**Saccharomyces cerevisiae Ras-like protein 1 (RAS1)**

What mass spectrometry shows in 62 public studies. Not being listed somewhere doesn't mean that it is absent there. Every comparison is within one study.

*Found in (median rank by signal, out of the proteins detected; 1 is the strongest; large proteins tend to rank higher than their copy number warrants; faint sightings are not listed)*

• cultured cells | rank 1300 of 3500 (54 studies, middle half 960 to 1800)

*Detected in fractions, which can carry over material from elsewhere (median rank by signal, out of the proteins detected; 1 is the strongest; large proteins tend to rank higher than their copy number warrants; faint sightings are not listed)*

• cultured cells, carbonate-washed membranes | rank 200 of 2900 (1 study)
• cultured cells, ER membranes, Rtn1 immunoisolation | rank 220 of 1600 (1 study)
• cultured cells, crude membranes | rank 430 of 3500 (1 study)
• cultured cells, ER membranes, Elo3 immunoisolation | rank 340 of 2100 (1 study)
• cultured cells, mitochondria | rank 480 of 3500 (2 studies, 310 to 650)
• cultured cells, 1,000 g pellet | rank 830 of 3900 (1 study)
• cultured cells, insoluble fraction | rank 760 of 3000 (2 studies, 700 to 830)
• cultured cells, 6,000 g pellet | rank 900 of 4000 (1 study)
• cultured cells, 3,000 g pellet | rank 930 of 3900 (1 study)
• cultured cells, 12,000 g pellet | rank 980 of 3600 (1 study)

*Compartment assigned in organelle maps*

• plasma membrane | yeast cells

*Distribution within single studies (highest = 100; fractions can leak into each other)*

• fractions of cultured cells: ER membranes, Rtn1 immunoisolation 100, carbonate-washed membranes 56, crude membranes 30, whole 19
• fractions of cultured cells: 30 kDa filter retentate 100, 50 kDa filter retentate 33, 100 kDa filter retentate 31
• fractions of cultured cells: 1,000 g pellet 100, 3,000 g pellet 95, 6,000 g pellet 83, 12,000 g pellet 52, down to cytosol 3

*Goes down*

• tunicamycin (4 h) vs untreated, in wild-type Saccharomyces cerevisiae cells grown in SCD medium: 2.9-fold (n=4)
• rpn4 deletion vs wild type, both untreated, in wild-type Saccharomyces cerevisiae cells grown in SCD medium: 2-fold (n=4)
• tunicamycin (4 h) vs untreated, in rpn4 deletion cells, in wild-type Saccharomyces cerevisiae cells grown in SCD medium: 2.4-fold (n=4)
• replicatively aged vs young cells, both under caloric restriction, in whole-cell extracts of Saccharomyces cerevisiae cells sorted by replicative age: 4.3-fold (n=3)
• ups1Δ vs wild type, in Saccharomyces cerevisiae cells grown in synthetic complete glucose medium: 1.7-fold (n=4)
• Zeocin vs untreated, in wild-type cells, in chromatin fraction of alpha-factor G1-arrested Saccharomyces cerevisiae cells: 1.5-fold (n=3)
• 37 °C for 60 min vs 25 °C, Hsf1-depleted Msn2/4-deleted cells, in Saccharomyces cerevisiae cells: 2.4-fold (n=3)
• 2 ug/ml tunicamycin (3 h) vs untreated, in whole-cell homogenate of Saccharomyces cerevisiae (strain SSY122) cells grown in SCD medium: 2.3-fold (n=3)
• ethanol vs glucose as carbon source, wild type, in Saccharomyces cerevisiae cells: 3.6-fold (n=4)
• 37 °C vs 23 °C in wild type, in mitochondria isolated from Saccharomyces cerevisiae YPH499 cells: 2-fold (n=4)

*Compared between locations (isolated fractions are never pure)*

• Elo3-isolated ER membranes vs whole cell lysate, in Saccharomyces cerevisiae cells expressing Elo3 bait grown in SCD complete medium: 5.7-fold higher (n=3)
• Rtn1-isolated ER membranes vs whole cell lysate, in Saccharomyces cerevisiae cells expressing Rtn1 bait grown in SCD complete medium: 6.3-fold higher (n=3)

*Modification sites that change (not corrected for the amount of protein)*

• S198 phosphorylation (P01119): nitrogen starvation vs exponential growth, wild type, in Saccharomyces cerevisiae wild-type cells grown in synthetic dextrose complete medium: 2-fold higher (n=6)
• S199 phosphorylation (P01119): heat shock vs exponential growth, both untreated, in Saccharomyces cerevisiae cells grown in SD medium: 2.9-fold lower (n=3)
• S211 phosphorylation (P01119): starvation vs exponential growth, in Saccharomyces cerevisiae BY4741 cells: 6-fold higher (n=2)
• S268 phosphorylation (P01119): starvation vs exponential growth, in Saccharomyces cerevisiae BY4741 cells: 6.6-fold lower (n=2)
• S268 and/or S271 phosphorylation (P01119): heat shock vs exponential growth, both untreated, in Saccharomyces cerevisiae cells grown in SD medium: 5.9-fold lower (n=3)
• S271 phosphorylation (P01119): starvation vs exponential growth, in Saccharomyces cerevisiae BY4741 cells: 6.8-fold lower (n=2)
• S281 phosphorylation (P01119): nitrogen starvation vs exponential growth, wild type, in Saccharomyces cerevisiae wild-type cells grown in synthetic dextrose complete medium: 1.7-fold higher (n=6)
• T197 phosphorylation (P01119): nitrogen starvation vs exponential growth, wild type, in Saccharomyces cerevisiae wild-type cells grown in synthetic dextrose complete medium: 3.3-fold higher (n=6)
• T201 phosphorylation (P01119): starvation vs exponential growth, in Saccharomyces cerevisiae BY4741 cells: quantified only in Exponential (n=2)
• T219 phosphorylation (P01119): rapamycin for 1 h vs untreated, in npr1 deletion cells, in Saccharomyces cerevisiae cells grown in synthetic dextrose complete medium: 1.7-fold lower (n=3)